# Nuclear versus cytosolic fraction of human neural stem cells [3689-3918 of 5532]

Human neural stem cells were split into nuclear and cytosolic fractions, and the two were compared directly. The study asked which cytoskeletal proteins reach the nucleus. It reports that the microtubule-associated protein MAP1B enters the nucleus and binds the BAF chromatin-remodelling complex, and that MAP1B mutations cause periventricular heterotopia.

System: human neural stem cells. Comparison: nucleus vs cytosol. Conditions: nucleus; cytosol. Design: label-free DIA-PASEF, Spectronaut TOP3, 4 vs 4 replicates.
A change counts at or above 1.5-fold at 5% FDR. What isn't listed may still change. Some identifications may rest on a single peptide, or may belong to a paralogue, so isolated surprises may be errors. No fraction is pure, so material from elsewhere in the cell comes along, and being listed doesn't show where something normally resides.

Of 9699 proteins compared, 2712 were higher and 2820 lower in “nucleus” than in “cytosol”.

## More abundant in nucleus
gene_name	protein_id	description	fold_change	same_direction_in	q
VRK2	Q86Y07	Serine/threonine-protein kinase VRK2	2.1×	4/4	0.001
SF3B5	Q9BWJ5	Splicing factor 3B subunit 5	2.1×	4/4	0.005
ABHD12	Q8N2K0	Lysophosphatidylserine lipase ABHD12	2.1×	4/4	0.0004
NLK	Q9UBE8	Serine/threonine-protein kinase NLK	2.1×	2/2	0.006
TIMP3	P35625	Metalloproteinase inhibitor 3	2.1×	4/4	0.005
TMEM67	Q5HYA8	Meckelin	2.1×	4/4	0.001
SSBP3	Q9BWW4	Single-stranded DNA-binding protein 3	2.1×	4/4	0.0005
ZMAT3	Q9HA38	Zinc finger matrin-type protein 3	2.1×	4/4	0.02
NUP160	Q12769	Nuclear pore complex protein Nup160	2.1×	4/4	0.01
TCTN1	Q2MV58	Tectonic-1	2.1×	4/4	0.0007
ARHGAP10	A1A4S6	Rho GTPase-activating protein 10	2.1×	4/4	0.002
B3GALNT2	Q8NCR0	UDP-GalNAc:beta-1,3-N-acetylgalactosaminyltransferase 2	2.1×	4/4	0.001
TAOK2	Q9UL54	Serine/threonine-protein kinase TAO2	2.1×	4/4	0.01
ZNF496	Q96IT1	Zinc finger protein 496	2.1×	4/4	0.01
AZGP1	P25311	Zinc-alpha-2-glycoprotein	2.1×	4/4	0.002
FAM32A	Q9Y421	Protein FAM32A	2.1×	4/4	0.01
PRRX2	Q99811	Paired mesoderm homeobox protein 2	2.1×	4/4	0.05
ITGA6	P23229	Integrin alpha-6	2.1×	4/4	0.01
VKORC1L1	Q8N0U8	Vitamin K epoxide reductase complex subunit 1-like protein 1	2.1×	4/4	0.005
POLL	Q9UGP5	DNA polymerase lambda	2.1×	4/4	0.003
XPA	P23025	DNA repair protein complementing XP-A cells	2.1×	4/4	0.004
SCAP	Q12770	Sterol regulatory element-binding protein cleavage-activating protein	2.1×	4/4	0.001
POM121	Q96HA1	Nuclear envelope pore membrane protein POM 121	2.1×	4/4	0.01
SLC35F2	Q8IXU6	Solute carrier family 35 member F2	2.1×	4/4	0.03
OCLN	Q16625	Occludin	2.1×	4/4	0.004
CEP68	Q76N32	Centrosomal protein of 68 kDa	2.1×	4/4	0.003
ADAM10	O14672	Disintegrin and metalloproteinase domain-containing protein 10	2.1×	4/4	0.001
NEXN	Q0ZGT2	Nexilin	2.1×	4/4	0.009
CORO1A	P31146	Coronin-1A	2.1×	4/4	0.007
CNNM2	Q9H8M5	Metal transporter CNNM2	2.1×	4/4	0.0008
RBM33	Q96EV2	RNA-binding protein 33	2.1×	4/4	0.0008
NRDE2	Q9H7Z3	Nuclear exosome regulator NRDE2	2.1×	4/4	0.001
FLOT2	Q14254	Flotillin-2	2.1×	4/4	0.003
STRA6	Q9BX79	Receptor for retinol uptake STRA6	2.1×	4/4	0.02
ABCF1	Q8NE71	ATP-binding cassette sub-family F member 1	2.1×	4/4	0.0006
DHCR24	Q15392	Delta(24)-sterol reductase	2.1×	4/4	0.0008
MAP7D3	Q8IWC1	MAP7 domain-containing protein 3	2.1×	4/4	0.0006
RADX	Q6NSI4	RPA-related protein RADX	2.1×	4/4	0.009
GAS1	P54826	Growth arrest-specific protein 1	2.1×	4/4	0.03
RBM19	Q9Y4C8	Probable RNA-binding protein 19	2.1×	4/4	0.009
LHFPL2	Q6ZUX7	LHFPL tetraspan subfamily member 2 protein	2.1×	4/4	0.02
PRNP	P04156	Major prion protein	2.1×	4/4	0.006
RFTN2	Q52LD8	Raftlin-2	2.1×	4/4	0.02
GTF3C1	Q12789	General transcription factor 3C polypeptide 1	2.1×	4/4	0.004
VMP1	Q96GC9	Vacuole membrane protein 1	2.1×	4/4	0.0002
POLR1E	Q9GZS1	DNA-directed RNA polymerase I subunit RPA49	2.1×	4/4	0.009
LSM11	P83369	U7 snRNA-associated Sm-like protein LSm11	2.1×	4/4	0.001
CBX4	O00257	E3 SUMO-protein ligase CBX4	2.1×	4/4	0.001
PSEN1	P49768	Presenilin-1	2.1×	4/4	0.002
RTKN2	Q8IZC4	Rhotekin-2	2.1×	4/4	0.001
STRBP	Q96SI9	Spermatid perinuclear RNA-binding protein	2.1×	4/4	0.005
EFNA2	O43921	Ephrin-A2	2.1×	4/4	0.007
CLDN6	P56747	Claudin-6	2.1×	4/4	0.009
VANGL1	Q8TAA9	Vang-like protein 1	2.1×	4/4	0.003
BRWD1	Q9NSI6	Bromodomain and WD repeat-containing protein 1	2.1×	4/4	0.02
ADCY6	O43306	Adenylate cyclase type 6	2.1×	4/4	0.005
ASPH	Q12797	Aspartyl/asparaginyl beta-hydroxylase	2.1×	4/4	0.001
WDR25	Q64LD2	WD repeat-containing protein 25	2.1×	4/4	0.002
CEP89	Q96ST8	Centrosomal protein of 89 kDa	2.1×	3/3	0.004
NOVA1	P51513	RNA-binding protein Nova-1	2.1×	4/4	0.0006
RAB11FIP5	Q9BXF6	Rab11 family-interacting protein 5	2.1×	4/4	0.01
PAGR1	Q9BTK6	PAXIP1-associated glutamate-rich protein 1	2.1×	4/4	0.02
ACTG1	P63261	Actin, cytoplasmic 2	2.1×	4/4	0.002
NPY2R	P49146	Neuropeptide Y receptor type 2	2.1×	3/3	0.008
RFT1	Q96AA3	Man(5)GlcNAc(2)-PP-dolichol translocation protein RFT1	2.1×	4/4	0.0003
ELAVL4	P26378	ELAV-like protein 4	2.1×	4/4	0.03
SLC7A5	Q01650	Large neutral amino acids transporter small subunit 1	2.1×	4/4	0.001
NUP107	P57740	Nuclear pore complex protein Nup107	2.1×	4/4	0.006
POLE3	Q9NRF9	DNA polymerase epsilon subunit 3	2.1×	4/4	0.001
FASTKD1	Q53R41	FAST kinase domain-containing protein 1, mitochondrial	2.1×	4/4	0.008
ERCC4	Q92889	DNA repair endonuclease XPF	2.1×	4/4	0.0008
TPRN	Q4KMQ1	Taperin	2.1×	4/4	0.006
CDC14A	Q9UNH5	Dual specificity protein phosphatase CDC14A	2.1×	4/4	0.003
ABHD5	Q8WTS1	1-acylglycerol-3-phosphate O-acyltransferase ABHD5	2.1×	2/2	0.007
MAGI1	Q96QZ7	Membrane-associated guanylate kinase, WW and PDZ domain-containing protein 1	2.1×	4/4	0.01
ZBTB41	Q5SVQ8	Zinc finger and BTB domain-containing protein 41	2.1×	2/2	0.03
RCE1	Q9Y256	CAAX prenyl protease 2	2.1×	4/4	0.001
LYZ	P61626	Lysozyme C	2.1×	4/4	0.006
SNRNP48	Q6IEG0	U11/U12 small nuclear ribonucleoprotein 48 kDa protein	2.1×	4/4	0.003
CLDND1	Q9NY35	Claudin domain-containing protein 1	2×	4/4	0.006
ZNF184	Q99676	Zinc finger protein 184	2×	4/4	0.0008
ANTXR1	Q9H6X2	Anthrax toxin receptor 1	2×	4/4	0.002
REXO1	Q8N1G1	RNA exonuclease 1 homolog	2×	4/4	0.001
LMF1	Q96S06	Lipase maturation factor 1	2×	4/4	0.0009
THOC3	Q96J01	THO complex subunit 3	2×	4/4	0.01
ZNF43	P17038	Zinc finger protein 43	2×	4/4	0.005
MRRF	Q96E11	Ribosome-recycling factor, mitochondrial	2×	4/4	0.001
C1orf43	Q9BWL3	Protein C1orf43	2×	4/4	0.0007
CEP350	Q5VT06	Centrosome-associated protein 350	2×	4/4	0.003
FLVCR1	Q9Y5Y0	Choline/ethanolamine transporter FLVCR1	2×	4/4	0.01
UBTD1	Q9HAC8	Ubiquitin domain-containing protein 1	2×	4/4	0.01
BRIX1	Q8TDN6	Ribosome biogenesis protein BRX1 homolog	2×	4/4	0.01
CD200	P41217	OX-2 membrane glycoprotein	2×	4/4	0.004
ATP6AP1	Q15904	V-type proton ATPase subunit S1	2×	4/4	0.0004
GPRC5C	Q9NQ84	G-protein coupled receptor family C group 5 member C	2×	4/4	0.002
SCOC	Q9UIL1	Short coiled-coil protein	2×	4/4	0.02
TMEM260	Q9NX78	Protein O-mannosyl-transferase TMEM260	2×	4/4	0.002
RC3H1	Q5TC82	Roquin-1	2×	4/4	0.009
GMCL1	Q96IK5	Germ cell-less protein-like 1	2×	4/4	0.01
ADGRA3	Q8IWK6	Adhesion G protein-coupled receptor A3	2×	4/4	0.001
KIFC1	Q9BW19	Kinesin-like protein KIFC1	2×	4/4	0.002
CYB5D2	Q8WUJ1	Neuferricin	2×	4/4	0.02
PIGS	Q96S52	GPI-anchor transamidase component PIGS	2×	4/4	0.0007
PRR3	P79522	Proline-rich protein 3	2×	4/4	0.001
POTEKP	Q9BYX7	Putative beta-actin-like protein 3	2×	4/4	0.01
MED12L	Q86YW9	Mediator of RNA polymerase II transcription subunit 12-like protein	2×	4/4	0.002
SORCS1	Q8WY21	VPS10 domain-containing receptor SorCS1	2×	4/4	0.004
PMF1	Q6P1K2	Polyamine-modulated factor 1	2×	4/4	0.001
CSNK1A1	P48729	Casein kinase I isoform alpha	2×	4/4	0.002
CERS5	Q8N5B7	Ceramide synthase 5	2×	4/4	0.001
MT-CYB	P00156	Cytochrome b	2×	4/4	0.03
NUP58	Q9BVL2	Nucleoporin p58/p45	2×	4/4	0.003
RIGI	O95786	Antiviral innate immune response receptor RIG-I	2×	2/2	0.02
MBNL1	Q9NR56	Muscleblind-like protein 1	2×	4/4	0.02
SSBP2	P81877	Single-stranded DNA-binding protein 2	2×	4/4	0.006

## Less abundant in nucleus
gene_name	protein_id	description	fold_change	same_direction_in	q
PEX5	P50542	Peroxisomal targeting signal 1 receptor	2.1×	4/4	0.0003
FBXO21	O94952	F-box only protein 21	2.1×	4/4	0.002
PGGT1B	P53609	Geranylgeranyl transferase type-1 subunit beta	2.1×	2/2	0.003
TXNL1	O43396	Thioredoxin-like protein 1	2.1×	4/4	0.004
IGBP1	P78318	Immunoglobulin-binding protein 1	2.1×	4/4	0.002
DEPDC5	O75140	GATOR1 complex protein DEPDC5	2.1×	4/4	0.007
ARMH3	Q5T2E6	Armadillo-like helical domain-containing protein 3	2.1×	4/4	0.002
ZNF749	O43361	Zinc finger protein 749	2.1×	4/4	0.04
RAD51	Q06609	DNA repair protein RAD51 homolog 1	2.1×	4/4	0.01
PM20D2	Q8IYS1	Xaa-Arg dipeptidase	2.1×	4/4	0.005
DECR1	Q16698	2,4-dienoyl-CoA reductase [(3E)-enoyl-CoA-producing], mitochondrial	2.1×	4/4	0.01
VPS4A	Q9UN37	Vacuolar protein sorting-associated protein 4A	2.1×	4/4	0.0002
RANBP6	O60518	Ran-binding protein 6	2.1×	4/4	0.0002
FEZ1	Q99689	Fasciculation and elongation protein zeta-1	2.1×	4/4	0.008
HDAC4	P56524	Histone deacetylase 4	2.1×	4/4	0.002
MYDGF	Q969H8	Myeloid-derived growth factor	2.1×	4/4	0.005
BZW2	Q9Y6E2	eIF5-mimic protein 1	2.1×	4/4	0.007
CPNE2	Q96FN4	Copine-2	2.1×	4/4	0.004
SBNO1	A3KN83	Protein strawberry notch homolog 1	2.1×	4/4	0.02
SMIM26	A0A096LP01	Small integral membrane protein 26	2.1×	3/3	0.008
SKIC2	Q15477	Superkiller complex protein 2	2.1×	4/4	0.003
KIFBP	Q96EK5	KIF-binding protein	2.1×	4/4	0.003
THAP12	O43422	52 kDa repressor of the inhibitor of the protein kinase	2.1×	4/4	0.003
CDC37L1	Q7L3B6	Hsp90 co-chaperone Cdc37-like 1	2.1×	2/2	0.007
RAVER2	Q9HCJ3	Ribonucleoprotein PTB-binding 2	2.1×	4/4	0.001
SLC35B2	Q8TB61	Adenosine 3'-phospho 5'-phosphosulfate transporter 1	2.1×	4/4	0.0006
KLHL26	Q53HC5	Kelch-like protein 26	2.1×	4/4	0.003
PDIA4	P13667	Protein disulfide-isomerase A4	2.1×	4/4	0.03
FAM114A1	Q8IWE2	Protein NOXP20	2.1×	4/4	0.01
CD2AP	Q9Y5K6	CD2-associated protein	2.1×	4/4	0.003
STARD10	Q9Y365	START domain-containing protein 10	2.1×	2/2	0.03
NAGLU	P54802	Alpha-N-acetylglucosaminidase	2.1×	4/4	0.03
PRKAA1	Q13131	5'-AMP-activated protein kinase catalytic subunit alpha-1	2.1×	4/4	0.0008
VPS36	Q86VN1	Vacuolar protein-sorting-associated protein 36	2.1×	4/4	0.001
NQO1	P15559	NAD(P)H dehydrogenase [quinone] 1	2.1×	4/4	0.01
OSBPL2	Q9H1P3	Oxysterol-binding protein-related protein 2	2.1×	4/4	0.002
LRBA	P50851	Lipopolysaccharide-responsive and beige-like anchor protein	2.1×	4/4	0.002
HINT3	Q9NQE9	Adenosine 5'-monophosphoramidase HINT3	2.1×	4/4	0.02
WDFY2	Q96P53	WD repeat and FYVE domain-containing protein 2	2.1×	4/4	0.01
TXN	P10599	Thioredoxin	2.1×	4/4	0.01
WASHC5	Q12768	WASH complex subunit 5	2.1×	4/4	0.003
IQGAP3	Q86VI3	Ras GTPase-activating-like protein IQGAP3	2.1×	4/4	0.002
LARP4	Q71RC2	La-related protein 4	2.1×	4/4	0.0007
CFAP410	O43822	Cilia- and flagella-associated protein 410	2.1×	4/4	0.0009
SLK	Q9H2G2	STE20-like serine/threonine-protein kinase	2.1×	4/4	0.0008
ESPL1	Q14674	Separin	2.1×	4/4	0.0002
KBTBD4	Q9NVX7	Kelch repeat and BTB domain-containing protein 4	2.1×	4/4	0.02
NUBPL	Q8TB37	Iron-sulfur cluster transfer protein NUBPL	2.1×	4/4	0.002
ACACB	O00763	Acetyl-CoA carboxylase 2	2.1×	4/4	0.05
RABGEF1	Q9UJ41	Rab5 GDP/GTP exchange factor	2.1×	4/4	0.002
PYGM	P11217	Glycogen phosphorylase, muscle form	2.1×	4/4	0.008
ITFG2	Q969R8	KICSTOR complex protein ITFG2	2.1×	4/4	0.0007
STXBP6	Q8NFX7	Syntaxin-binding protein 6	2.1×	4/4	0.02
DCAF16	Q9NXF7	DDB1- and CUL4-associated factor 16	2.1×	4/4	0.0009
ATXN2L	Q8WWM7	Ataxin-2-like protein	2.1×	4/4	0.002
RPL13	P26373	Large ribosomal subunit protein eL13	2.1×	4/4	0.0002
DVL2	O14641	Segment polarity protein dishevelled homolog DVL-2	2.1×	4/4	0.0006
GIT1	Q9Y2X7	ARF GTPase-activating protein GIT1	2.1×	4/4	0.0002
RPS8	P62241	Small ribosomal subunit protein eS8	2.1×	4/4	0.0006
ATP6V1G2	O95670	V-type proton ATPase subunit G 2	2.1×	4/4	0.003
SNCA	P37840	Alpha-synuclein	2.1×	4/4	0.02
PEX1	O43933	Peroxisomal ATPase PEX1	2.1×	4/4	0.005
METTL2A	Q96IZ6	tRNA N(3)-cytidine methyltransferase METTL2A	2.1×	4/4	0.005
CCT4	P50991	T-complex protein 1 subunit delta	2.1×	4/4	0.002
BOD1	Q96IK1	Biorientation of chromosomes in cell division protein 1	2.1×	4/4	0.002
RPL32	P62910	Large ribosomal subunit protein eL32	2.1×	4/4	0.0002
CCT5	P48643	T-complex protein 1 subunit epsilon	2.1×	4/4	0.001
ROGDI	Q9GZN7	Protein rogdi homolog	2.1×	4/4	0.002
PIGBOS1	A0A0B4J2F0	Protein PIGBOS1	2.1×	4/4	0.008
CUL3	Q13618	Cullin-3	2.1×	4/4	0.008
PAN2	Q504Q3	PAN2-PAN3 deadenylation complex catalytic subunit PAN2	2.1×	4/4	0.004
DCP2	Q8IU60	m7GpppN-mRNA hydrolase	2.1×	4/4	0.002
PLCG2	P16885	1-phosphatidylinositol 4,5-bisphosphate phosphodiesterase gamma-2	2.1×	3/3	0.04
STRN3	Q13033	Striatin-3	2.1×	4/4	0.0006
JPT1	Q9UK76	Jupiter microtubule associated homolog 1	2.1×	4/4	0.02
WIPI2	Q9Y4P8	WD repeat domain phosphoinositide-interacting protein 2	2.1×	4/4	0.009
GSTM2	P28161	Glutathione S-transferase Mu 2	2.1×	4/4	0.0003
UBE2E3	Q969T4	Ubiquitin-conjugating enzyme E2 E3	2.1×	4/4	0.009
ZFAND5	O76080	AN1-type zinc finger protein 5	2.1×	4/4	0.007
FANCG	O15287	Fanconi anemia group G protein	2.1×	4/4	0.002
GOLIM4	O00461	Golgi integral membrane protein 4	2.1×	4/4	0.002
ARL6IP1	Q15041	ADP-ribosylation factor-like protein 6-interacting protein 1	2.1×	4/4	0.004
GOLGB1	Q14789	Golgin subfamily B member 1	2.1×	4/4	0.0003
PTK2	Q05397	Focal adhesion kinase 1	2.1×	4/4	0.002
OPTN	Q96CV9	Optineurin	2.1×	4/4	0.005
DNAAF10	Q96MX6	Dynein axonemal assembly factor 10	2.1×	4/4	0.001
ARHGEF10L	Q9HCE6	Rho guanine nucleotide exchange factor 10-like protein	2.1×	4/4	0.0008
KIF1A	Q12756	Kinesin-like protein KIF1A	2.1×	4/4	0.008
NIPSNAP1	Q9BPW8	Protein NipSnap homolog 1	2.1×	4/4	0.004
ZER1	Q7Z7L7	Protein zer-1 homolog	2.1×	4/4	0.002
SEC23A	Q15436	Protein transport protein Sec23A	2.1×	4/4	0.004
GOLPH3L	Q9H4A5	Golgi phosphoprotein 3-like	2.1×	4/4	0.002
GLUD1	P00367	Glutamate dehydrogenase 1, mitochondrial	2.1×	4/4	0.02
APBA1	Q02410	Amyloid-beta A4 precursor protein-binding family A member 1	2.1×	4/4	0.04
CSK	P41240	Tyrosine-protein kinase CSK	2.1×	4/4	0.001
MRPL24	Q96A35	Large ribosomal subunit protein uL24m	2.1×	4/4	0.001
NENF	Q9UMX5	Neudesin	2.1×	4/4	0.005
BTBD1	Q9H0C5	BTB/POZ domain-containing protein 1	2.1×	2/2	0.01
DMD	P11532	Dystrophin	2.1×	4/4	0.003
GARRE1	O15063	Granule associated Rac and RHOG effector protein 1	2.1×	4/4	0.001
ATP6V1C1	P21283	V-type proton ATPase subunit C 1	2.1×	4/4	0.004
ZNF114	Q8NC26	Zinc finger protein 114	2.1×	4/4	0.02
OTUD7B	Q6GQQ9	OTU domain-containing protein 7B	2.1×	4/4	0.0005
RTL8C	A6ZKI3	Retrotransposon Gag-like protein 8C	2.1×	4/4	0.003
EIPR1	Q53HC9	EARP and GARP complex-interacting protein 1	2.1×	4/4	0.0004
RANBP1	P43487	Ran-specific GTPase-activating protein	2.1×	4/4	0.001
TWSG1	Q9GZX9	Twisted gastrulation protein homolog 1	2.1×	4/4	0.02
TNPO1	Q92973	Transportin-1	2.1×	4/4	0.0008
ARSB	P15848	Arylsulfatase B	2.1×	4/4	0.01
TMEM64	Q6YI46	Transmembrane protein 64	2.1×	4/4	0.005
BLOC1S6	Q9UL45	Biogenesis of lysosome-related organelles complex 1 subunit 6	2.1×	4/4	0.002
LMCD1	Q9NZU5	LIM and cysteine-rich domains protein 1	2.1×	4/4	0.01
IPO5	O00410	Importin-5	2.1×	4/4	0.0002
TMSB4X	P62328	Thymosin beta-4	2.1×	4/4	0.02
CFAP298	P57076	Cilia- and flagella-associated protein 298	2.1×	4/4	0.002